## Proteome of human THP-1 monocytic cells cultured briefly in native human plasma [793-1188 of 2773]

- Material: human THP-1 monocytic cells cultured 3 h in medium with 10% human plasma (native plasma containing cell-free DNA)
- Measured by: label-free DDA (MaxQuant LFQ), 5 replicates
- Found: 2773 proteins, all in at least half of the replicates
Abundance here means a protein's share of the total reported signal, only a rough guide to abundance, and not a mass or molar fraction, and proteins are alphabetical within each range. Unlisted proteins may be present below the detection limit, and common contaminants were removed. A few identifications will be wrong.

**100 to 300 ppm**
- AAAS (Aladin)
- AARS2 (Alanine--tRNA ligase, mitochondrial)
- ABCF1 (ATP-binding cassette sub-family F member 1)
- ACAT2 (Acetyl-CoA acetyltransferase, cytosolic)
- ACOT7 (Cytosolic acyl coenzyme A thioester hydrolase)
- ACSL1 (Long-chain-fatty-acid--CoA ligase 1)
- ADNP (Activity-dependent neuroprotector homeobox protein)
- ADPGK (ADP-dependent glucokinase)
- AHCYL1 (S-adenosylhomocysteine hydrolase-like protein 1)
- AHNAK (Neuroblast differentiation-associated protein AHNAK)
- AIFM1 (Apoptosis-inducing factor 1, mitochondrial)
- AIMP1 (Aminoacyl tRNA synthase complex-interacting multifunctional protein 1)
- AKR1A1 (Aldo-keto reductase family 1 member A1)
- AKR7A2 (Aflatoxin B1 aldehyde reductase member 2)
- ALYREF (THO complex subunit 4)
- ANXA11 (Annexin A11)
- AP1G1 (AP-1 complex subunit gamma-1)
- AP1M1 (AP-1 complex subunit mu-1)
- AP3D1 (AP-3 complex subunit delta-1)
- AP3M1 (AP-3 complex subunit mu-1)
- APMAP (Adipocyte plasma membrane-associated protein)
- APOBEC3G (DNA dC->dU-editing enzyme APOBEC-3G)
- APRT (Adenine phosphoribosyltransferase)
- AQR (RNA helicase aquarius)
- ARHGAP1 (Rho GTPase-activating protein 1)
- ARL6IP5 (PRA1 family protein 3)
- ARL8B/ARL8A (ADP-ribosylation factor-like protein 8B)
- ASF1A (Histone chaperone ASF1A)
- ATAD3A (ATPase family AAA domain-containing protein 3A)
- ATG3 (Ubiquitin-like-conjugating enzyme ATG3)
- ATL3 (Atlastin-3)
- ATP2A3 (Sarcoplasmic/endoplasmic reticulum calcium ATPase 3)
- ATP5MF (ATP synthase F(0) complex subunit f, mitochondrial)
- ATP5PD (ATP synthase peripheral stalk subunit d, mitochondrial)
- ATP5PO (ATP synthase peripheral stalk subunit OSCP, mitochondrial)
- ATP6V0A1 (V-type proton ATPase 116 kDa subunit a 1)
- BAZ1B (Tyrosine-protein kinase BAZ1B)
- BCCIP (BRCA2 and CDKN1A-interacting protein)
- BLMH (Bleomycin hydrolase)
- BRD4 (Bromodomain-containing protein 4)
- BTF3 (Transcription factor BTF3)
- CA8 (Carbonic anhydrase-related protein)
- CAPN2 (Calpain-2 catalytic subunit)
- CAPRIN1 (Caprin-1)
- CAPZA2 (F-actin-capping protein subunit alpha-2)
- CARS1 (Cysteine--tRNA ligase, cytoplasmic)
- CCAR2 (Cell cycle and apoptosis regulator protein 2)
- CCDC47 (PAT complex subunit CCDC47)
- CDC42 (Cell division control protein 42 homolog)
- CDK1 (Cyclin-dependent kinase 1)
- CDK6 (Cyclin-dependent kinase 6)
- CHID1 (Chitinase domain-containing protein 1)
- CHORDC1 (Cysteine and histidine-rich domain-containing protein 1)
- CIAO1 (Probable cytosolic iron-sulfur protein assembly protein CIAO1)
- CKAP4 (Cytoskeleton-associated protein 4)
- CLGN (Calmegin)
- CLU (Clusterin)
- CNOT1 (CCR4-NOT transcription complex subunit 1)
- CNP (2',3'-cyclic-nucleotide 3'-phosphodiesterase)
- CNPY3 (Protein canopy homolog 3)
- COIL (Coilin)
- COPE (Coatomer subunit epsilon)
- CORO1B (Coronin-1B)
- CORO7 (Coronin-7)
- COTL1 (Coactosin-like protein)
- CPM (Carboxypeptidase M)
- CPSF2 (Cleavage and polyadenylation specificity factor subunit 2)
- CPSF3 (Cleavage and polyadenylation specificity factor subunit 3)
- CPT1A (Carnitine O-palmitoyltransferase 1, liver isoform)
- CPT2 (Carnitine O-palmitoyltransferase 2, mitochondrial)
- CSK (Tyrosine-protein kinase CSK)
- CTDP1 (RNA polymerase II subunit A C-terminal domain phosphatase)
- CTSB (Cathepsin B)
- CUSTOS (Protein CUSTOS)
- CYB5B (Cytochrome b5 type B)
- CYFIP1 (Cytoplasmic FMR1-interacting protein 1)
- CYRIB (CYFIP-related Rac1 interactor B)
- DAD1 (Dolichyl-diphosphooligosaccharide--protein glycosyltransferase subunit DAD1)
- DAZAP1 (DAZ-associated protein 1)
- DDX19A (ATP-dependent RNA helicase DDX19A)
- DDX20 (Probable ATP-dependent RNA helicase DDX20)
- DDX27 (Probable ATP-dependent RNA helicase DDX27)
- DDX47 (Probable ATP-dependent RNA helicase DDX47)
- DDX50 (ATP-dependent RNA helicase DDX50)
- DECR1 (2,4-dienoyl-CoA reductase [(3E)-enoyl-CoA-producing], mitochondrial)
- DHX30 (ATP-dependent RNA helicase DHX30)
- DIS3 (Exosome complex exonuclease RRP44)
- DNAJA2 (DnaJ homolog subfamily A member 2)
- DNAJC13 (DnaJ homolog subfamily C member 13)
- DNAJC2 (DnaJ homolog subfamily C member 2)
- DNAJC7 (DnaJ homolog subfamily C member 7)
- DNM1L (Dynamin-1-like protein)
- EBNA1BP2 (Probable rRNA-processing protein EBP2)
- EIF2B5 (Translation initiation factor eIF2B subunit epsilon)
- EIF3E (Eukaryotic translation initiation factor 3 subunit E)
- EIF3F (Eukaryotic translation initiation factor 3 subunit F)
- EIF3H (Eukaryotic translation initiation factor 3 subunit H)
- EIF3M (Eukaryotic translation initiation factor 3 subunit M)
- EIF4A2 (Eukaryotic initiation factor 4A-II)
- EIF4G2 (Eukaryotic translation initiation factor 4 gamma 2)
- EIF4H (Eukaryotic translation initiation factor 4H)
- ELF1 (ETS-related transcription factor Elf-1)
- ELMO2 (Engulfment and cell motility protein 2)
- EMC1 (ER membrane protein complex subunit 1)
- EMG1 (Ribosomal RNA small subunit methyltransferase NEP1)
- ENOPH1 (Enolase-phosphatase E1)
- EPHA7 (Ephrin type-A receptor 7)
- ERLIN1 (Erlin-1)
- ERLIN2 (Erlin-2)
- ERP44 (Endoplasmic reticulum resident protein 44)
- ESD (S-formylglutathione hydrolase)
- ETFA (Electron transfer flavoprotein subunit alpha, mitochondrial)
- F11R (Junctional adhesion molecule A)
- FAF2 (FAS-associated factor 2)
- FANCI (Fanconi anemia group I protein)
- FARSA (Phenylalanine--tRNA ligase alpha subunit)
- FAU (Ubiquitin-like FUBI-ribosomal protein eS30 fusion protein)
- FDPS (Farnesyl pyrophosphate synthase)
- FIP1L1 (Pre-mRNA 3'-end-processing factor FIP1)
- FTSJ3 (pre-rRNA 2'-O-ribose RNA methyltransferase FTSJ3)
- FXR1 (RNA-binding protein FXR1)
- GLG1 (Golgi apparatus protein 1)
- GLRX3 (Glutaredoxin-3)
- GLYR1 (Cytokine-like nuclear factor N-PAC)
- GNAS (Guanine nucleotide-binding protein G(s) subunit alpha isoforms XLas)
- GNL3 (Guanine nucleotide-binding protein-like 3)
- GNS (N-acetylglucosamine-6-sulfatase)
- GOT2 (Aspartate aminotransferase, mitochondrial)
- GSR (Glutathione reductase, mitochondrial)
- GYG1 (Glycogenin-1)
- HABP2 (Factor VII-activating protease)
- HACD3 (Very-long-chain (3R)-3-hydroxyacyl-CoA dehydratase 3)
- HBS1L (HBS1-like protein)
- HCFC1 (Host cell factor 1)
- HDGF (Hepatoma-derived growth factor)
- HEATR1 (HEAT repeat-containing protein 1)
- HK1 (Hexokinase-1)
- HLA-DRA (HLA class II histocompatibility antigen, DR alpha chain)
- HMGB3 (High mobility group protein B3)
- HNRNPH3 (Heterogeneous nuclear ribonucleoprotein H3)
- HSPA4L (Heat shock 70 kDa protein 4L)
- HUWE1 (E3 ubiquitin-protein ligase HUWE1)
- IDH3B (Isocitrate dehydrogenase [NAD] subunit beta, mitochondrial)
- ILK (Scaffold protein ILK)
- IPO9 (Importin-9)
- ISYNA1 (Inositol-3-phosphate synthase 1)
- ITGA4 (Integrin alpha-4)
- ITGA5 (Integrin alpha-5)
- ITPR1 (Inositol 1,4,5-trisphosphate-gated calcium channel ITPR1)
- IWS1 (Protein IWS1 homolog)
- KDM3B (Lysine-specific demethylase 3B)
- KIF2A (Kinesin-like protein KIF2A)
- KPNA4 (Importin subunit alpha-3)
- LAIR1 (Leukocyte-associated immunoglobulin-like receptor 1)
- LAMTOR1 (Ragulator complex protein LAMTOR1)
- LAP3 (Cytosol aminopeptidase)
- LASP1 (LIM and SH3 domain protein 1)
- LIG1 (DNA ligase 1)
- LMNB2 (Lamin-B2)
- LNPEP (Leucyl-cystinyl aminopeptidase)
- LPCAT1 (Lysophosphatidylcholine acyltransferase 1)
- LSM2 (U6 snRNA-associated Sm-like protein LSm2)
- LUC7L3 (Luc7-like protein 3)
- MAPRE1 (Microtubule-associated protein RP/EB family member 1)
- MCCC1 (Methylcrotonoyl-CoA carboxylase subunit alpha, mitochondrial)
- MED4 (Mediator of RNA polymerase II transcription subunit 4)
- MLEC (Malectin)
- MOGS (Mannosyl-oligosaccharide glucosidase)
- MRPL27 (Large ribosomal subunit protein bL27m)
- MRPS31 (Small ribosomal subunit protein mS31)
- MTA2 (Metastasis-associated protein MTA2)
- MYADM (Myeloid-associated differentiation marker)
- NAE1 (NEDD8-activating enzyme E1 regulatory subunit)
- NCAPG (Condensin complex subunit 3)
- NDUFS3 (NADH dehydrogenase [ubiquinone] iron-sulfur protein 3, mitochondrial)
- NIFK (MKI67 FHA domain-interacting nucleolar phosphoprotein)
- NOC2L (Nucleolar complex protein 2 homolog)
- NPM3 (Nucleoplasmin-3)
- NRAS (GTPase NRas)
- NUMA1 (Nuclear mitotic apparatus protein 1)
- NUP155 (Nuclear pore complex protein Nup155)
- NUP93 (Nuclear pore complex protein Nup93)
- NUTF2 (Nuclear transport factor 2)
- OSBPL8 (Oxysterol-binding protein-related protein 8)
- OXCT1 (Succinyl-CoA:3-ketoacid coenzyme A transferase 1, mitochondrial)
- P4HA1 (Prolyl 4-hydroxylase subunit alpha-1)
- PAFAH1B1 (Platelet-activating factor acetylhydrolase IB subunit beta)
- PBRM1 (Protein polybromo-1)
- PCYT1A/PCYT1B (Choline-phosphate cytidylyltransferase A)
- PDCD6 (Programmed cell death protein 6)
- PDHA1 (Pyruvate dehydrogenase E1 component subunit alpha, somatic form, mitochondrial)
- PDHB (Pyruvate dehydrogenase E1 component subunit beta, mitochondrial)
- PDIA5 (Protein disulfide-isomerase A5)
- PDLIM1 (PDZ and LIM domain protein 1)
- PDS5A (Sister chromatid cohesion protein PDS5 homolog A)
- PEPD (Xaa-Pro dipeptidase)
- PFAS (Phosphoribosylformylglycinamidine synthase)
- PHIP (PH-interacting protein)
- PIGS (GPI-anchor transamidase component PIGS)
- PITPNB (Phosphatidylinositol transfer protein beta isoform)
- PKN1 (Serine/threonine-protein kinase N1)
- PLAA (Phospholipase A-2-activating protein)
- PLEC (Plectin)
- POGZ (Pogo transposable element with ZNF domain)
- POLD1 (DNA polymerase delta catalytic subunit)
- POLR2A (DNA-directed RNA polymerase II subunit RPB1)
- PPA2 (Inorganic pyrophosphatase 2, mitochondrial)
- PPIE (Peptidyl-prolyl cis-trans isomerase E)
- PPIH (Peptidyl-prolyl cis-trans isomerase H)
- PPP2R2A (Serine/threonine-protein phosphatase 2A 55 kDa regulatory subunit B alpha isoform)
- PPP2R5D (Serine/threonine-protein phosphatase 2A 56 kDa regulatory subunit delta isoform)
- PPP5C (Serine/threonine-protein phosphatase 5)
- PREB (Guanine nucleotide-exchange factor SEC12)
- PRKAR2A (cAMP-dependent protein kinase type II-alpha regulatory subunit)
- PSMB3 (Proteasome subunit beta type-3)
- PSMD12 (26S proteasome non-ATPase regulatory subunit 12)
- PSMD13 (26S proteasome non-ATPase regulatory subunit 13)
- PSME1 (Proteasome activator complex subunit 1)
- PUM3 (Pumilio homolog 3)
- PWP2 (Periodic tryptophan protein 2 homolog)
- PYGB (Glycogen phosphorylase, brain form)
- RAB10 (Ras-related protein Rab-10)
- RAB21 (Ras-related protein Rab-21)
- RAB27A (Ras-related protein Rab-27A)
- RAB32 (Ras-related protein Rab-32)
- RAB3GAP2 (Rab3 GTPase-activating protein non-catalytic subunit)
- RAB5A (Ras-related protein Rab-5A)
- RAB5B (Ras-related protein Rab-5B)
- RAD21 (Double-strand-break repair protein rad21 homolog)
- RALY (RNA-binding protein Raly)
- RANBP1 (Ran-specific GTPase-activating protein)
- RANGAP1 (Ran GTPase-activating protein 1)
- RAP1A (Ras-related protein Rap-1A)
- RBBP7 (Histone-binding protein RBBP7)
- RECQL (ATP-dependent DNA helicase Q1)
- RHEB (GTP-binding protein Rheb)
- RHOG (Rho-related GTP-binding protein RhoG)
- RO60 (RNA-binding protein RO60)
- RPL28 (Large ribosomal subunit protein eL28)
- RPL36 (Large ribosomal subunit protein eL36)
- RPS21 (Small ribosomal subunit protein eS21)
- RPS25 (Small ribosomal subunit protein eS25)
- RPS27L (Ribosomal protein eS27-like)
- RRBP1 (Ribosome-binding protein 1)
- RRM1 (Ribonucleoside-diphosphate reductase large subunit)
- RRP12 (RRP12-like protein)
- RTCB (RNA-splicing ligase RtcB homolog)
- S100A8 (Protein S100-A8)
- SAMM50 (Sorting and assembly machinery component 50 homolog)
- SAR1A (Small COPII coat GTPase SAR1A)
- SCAF4 (SR-related and CTD-associated factor 4)
- SCAMP3 (Secretory carrier-associated membrane protein 3)
- SCCPDH (Saccharopine dehydrogenase-like oxidoreductase)
- SDCBP (Syntenin-1)
- SERPINB6 (Serpin B6)
- SH3BGRL3 (SH3 domain-binding glutamic acid-rich-like protein 3)
- SKIC8 (Superkiller complex protein 8)
- SLC25A11 (Mitochondrial 2-oxoglutarate/malate carrier protein)
- SMARCB1 (SWI/SNF-related matrix-associated actin-dependent regulator of chromatin subfamily B member 1)
- SMNDC1 (Survival of motor neuron-related-splicing factor 30)
- SMU1 (WD40 repeat-containing protein SMU1)
- SNX2 (Sorting nexin-2)
- SNX5 (Sorting nexin-5)
- SORD (Sorbitol dehydrogenase)
- SPCS1 (Signal peptidase complex subunit 1)
- SQOR (Sulfide:quinone oxidoreductase, mitochondrial)
- SRP14 (Signal recognition particle 14 kDa protein)
- SRP54 (Signal recognition particle subunit SRP54)
- SRSF10 (Serine/arginine-rich splicing factor 10)
- STAT1 (Signal transducer and activator of transcription 1-alpha/beta)
- STMN1 (Stathmin)
- STXBP2 (Syntaxin-binding protein 2)
- SUGT1 (Protein SGT1 homolog)
- SUN2 (SUN domain-containing protein 2)
- SYMPK (Symplekin)
- TAF15 (TATA-binding protein-associated factor 2N)
- TCERG1 (Transcription elongation regulator 1)
- THOC2 (THO complex subunit 2)
- THRAP3 (Thyroid hormone receptor-associated protein 3)
- TM9SF2 (Transmembrane 9 superfamily member 2)
- TM9SF3 (Transmembrane 9 superfamily member 3)
- TMED2 (Transmembrane emp24 domain-containing protein 2)
- TMPPE (Transmembrane protein with metallophosphoesterase domain)
- TMX3 (Protein disulfide-isomerase TMX3)
- TP53BP1 (TP53-binding protein 1)
- TRA2A (Transformer-2 protein homolog alpha)
- TSFM (Elongation factor Ts, mitochondrial)
- TSN (Translin)
- TSR1 (Pre-rRNA-processing protein TSR1 homolog)
- TUBA1C (Tubulin alpha-1C chain)
- TXNDC5 (Thioredoxin domain-containing protein 5)
- TXNL1 (Thioredoxin-like protein 1)
- TXNRD1 (Thioredoxin reductase 1, cytoplasmic)
- UBA6 (Ubiquitin-like modifier-activating enzyme 6)
- UBE2K (Ubiquitin-conjugating enzyme E2 K)
- UBE2L3 (Ubiquitin-conjugating enzyme E2 L3)
- UBE2O ((E3-independent) E2 ubiquitin-conjugating enzyme)
- UFL1 (E3 UFM1-protein ligase 1)
- UGP2 (UTP--glucose-1-phosphate uridylyltransferase)
- UNC13D (Protein unc-13 homolog D)
- UPF2 (Regulator of nonsense transcripts 2)
- USP39 (Ubiquitin carboxyl-terminal hydrolase 39)
- VAV1 (Proto-oncogene vav)
- VPS13C (Intermembrane lipid transfer protein VPS13C)
- VPS4B (Vacuolar protein sorting-associated protein 4B)
- WASF2 (Actin-binding protein WASF2)
- WDR36 (WD repeat-containing protein 36)
- WDR77 (Methylosome protein WDR77)
- WNK1 (Serine/threonine-protein kinase WNK1)
- XPOT (Exportin-T)
- YWHAB (14-3-3 protein beta/alpha)
- YWHAG (14-3-3 protein gamma)
- ZC3H15 (Zinc finger CCCH domain-containing protein 15)
- ZC3HAV1 (Zinc finger CCCH-type antiviral protein 1)

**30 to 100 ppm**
- ABRACL (Costars family protein ABRACL)
- ACTR1A (Alpha-centractin)
- AHCTF1 (Protein ELYS)
- APPL1 (DCC-interacting protein 13-alpha)
- ARHGEF1 (Rho guanine nucleotide exchange factor 1)
- ARL1 (ADP-ribosylation factor-like protein 1)
- ARPC5 (Actin-related protein 2/3 complex subunit 5)
- ASF1B (Histone chaperone ASF1B)
- CDK11B/CDK11A (Cyclin-dependent kinase 11B)
- CLASP2 (CLIP-associating protein 2)
- CLIC4 (Chloride intracellular channel protein 4)
- CPD (Carboxypeptidase D)
- CWC27 (Spliceosome-associated protein CWC27 homolog)
- DCXR (L-xylulose reductase)
- DDX52 (Probable ATP-dependent RNA helicase DDX52)
- DNAJC11 (DnaJ homolog subfamily C member 11)
- ECHDC1 (Ethylmalonyl-CoA decarboxylase)
- EIF4B (Eukaryotic translation initiation factor 4B)
- GRB2 (Growth factor receptor-bound protein 2)
- GTF3C5 (General transcription factor 3C polypeptide 5)
- H2AZ2/H2AZ1 (Histone H2A.V)
- HCK (Tyrosine-protein kinase HCK)
- HEXB (Beta-hexosaminidase subunit beta)
- HM13 (Signal peptide peptidase)
- HPRT1 (Hypoxanthine-guanine phosphoribosyltransferase)
- IMPDH1 (Inosine-5'-monophosphate dehydrogenase 1)
- ITGAL (Integrin alpha-L)
- KPNA6 (Importin subunit alpha-7)
- KRI1 (Protein KRI1 homolog)
- LTA4H (Leukotriene A-4 hydrolase)
- LYN (Tyrosine-protein kinase Lyn)
- MAPK14 (Mitogen-activated protein kinase 14)
- NANS (N-acetylneuraminate-9-phosphate synthase)
- NCF1C/NCF1/NCF1B (Putative neutrophil cytosol factor 1C)
- NDUFS2 (NADH dehydrogenase [ubiquinone] iron-sulfur protein 2, mitochondrial)
- NDUFV1 (NADH dehydrogenase [ubiquinone] flavoprotein 1, mitochondrial)
- NHLRC2 (NHL repeat-containing protein 2)
- NIBAN1 (Protein Niban 1)
- NIP7 (60S ribosome subunit biogenesis protein NIP7 homolog)
- NIPSNAP3A (Protein NipSnap homolog 3A)
- NUDT5 (ADP-sugar pyrophosphatase)
- NUP160 (Nuclear pore complex protein Nup160)
- PACSIN2 (Protein kinase C and casein kinase substrate in neurons protein 2)
- PAPOLA (Poly(A) polymerase alpha)
- PBXIP1 (Pre-B-cell leukemia transcription factor-interacting protein 1)
- PELP1 (Proline-, glutamic acid- and leucine-rich protein 1)
- PES1 (Pescadillo homolog)
- PON1 (Serum paraoxonase/arylesterase 1)
- PPIL4 (Peptidyl-prolyl cis-trans isomerase-like 4)
- PPP6C (Serine/threonine-protein phosphatase 6 catalytic subunit)
- PPP6R1 (Serine/threonine-protein phosphatase 6 regulatory subunit 1)
- PRDX4 (Peroxiredoxin-4)
- PRP4K (Serine/threonine-protein kinase PRP4 homolog)
- PRPF3 (U4/U6 small nuclear ribonucleoprotein Prp3)
- PRPF4 (U4/U6 small nuclear ribonucleoprotein Prp4)
- PSMB10 (Proteasome subunit beta type-10)
- PXK (PX domain-containing protein kinase-like protein)
- RAB3GAP1 (Rab3 GTPase-activating protein catalytic subunit)
- RALA (Ras-related protein Ral-A)
- RPS10 (Small ribosomal subunit protein eS10)
- SART1 (U4/U6.U5 tri-snRNP-associated protein 1)
- SCP2 (Sterol carrier protein 2)
- SEC22B (Vesicle-trafficking protein SEC22b)
- SEC23IP (SEC23-interacting protein)
- SEPTIN6 (Septin-6)
- SIN3A (Paired amphipathic helix protein Sin3a)
- SLC25A10 (Mitochondrial dicarboxylate carrier)
- SLC2A1 (Solute carrier family 2, facilitated glucose transporter member 1)
- SMAP2 (Stromal membrane-associated protein 2)
- SMARCA2 (SWI/SNF-related matrix-associated actin-dependent regulator of chromatin subfamily A member 2)
- SMARCAD1 (SWI/SNF-related matrix-associated actin-dependent regulator of chromatin subfamily A containing DEAD/H box 1)
- STOML2 (Stomatin-like protein 2, mitochondrial)
- SYK (Tyrosine-protein kinase SYK)
- TFG (Protein TFG)
- THOC3 (THO complex subunit 3)
- TM9SF4 (Transmembrane 9 superfamily member 4)
- TOMM70 (Mitochondrial import receptor subunit TOM70)
- TUBB2B/TUBB2A (Tubulin beta-2B chain)
- UBA5 (Ubiquitin-like modifier-activating enzyme 5)
- USP10 (Ubiquitin carboxyl-terminal hydrolase 10)
- WDR75 (WD repeat-containing protein 75)
- ZFR (Zinc finger RNA-binding protein)